# Peroxiredoxin-1 (G3Q5U8), Gasterosteus aculeatus

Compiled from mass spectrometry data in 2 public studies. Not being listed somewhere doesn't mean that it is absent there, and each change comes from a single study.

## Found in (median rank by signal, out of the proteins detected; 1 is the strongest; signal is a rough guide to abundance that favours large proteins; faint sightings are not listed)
body cavity fluid | #58 of 150 (1 study)
liver | #130 of 710 (1 study)
body cavity fluid (Gasterosteus aculeatus with Schistocephalus solidus) | #95 of 180 (1 study)